Surface (10 m) suspended particles at an offshore station in the eastern tropical North Pacific, small-molecule panel

Seawater from 10 m at an offshore station above the eastern tropical North Pacific oxygen deficient zone was filtered onto 0.2 µm filters, so the particles caught are mostly living plankton and microbes. At this depth the water is still oxygenated and sunlit; the oxygen-free layer lies deeper. Metabolites were extracted from the filters and measured with a targeted reversed-phase LC-MS panel covering a handful of amino acids, nucleobase derivatives and osmolyte-related compounds.

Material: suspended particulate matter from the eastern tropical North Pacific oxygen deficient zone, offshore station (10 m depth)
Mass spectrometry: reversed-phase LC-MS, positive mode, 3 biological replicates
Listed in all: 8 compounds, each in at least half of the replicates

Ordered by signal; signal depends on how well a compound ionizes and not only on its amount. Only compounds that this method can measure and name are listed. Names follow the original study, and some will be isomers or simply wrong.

Choline; Phenylalanine; Tryptophan; Methylthioadenosine; Xanthine; CAR 4:0; Agmatine; Pyridoxamine.

Choline, a precursor of the osmolyte glycine betaine and of phosphatidylcholine, gives the strongest signal, well ahead of the aromatic amino acids phenylalanine and tryptophan. These are instrument peak areas, and compounds ionize with very different efficiencies, so the order between compounds is only a rough guide to their relative amounts.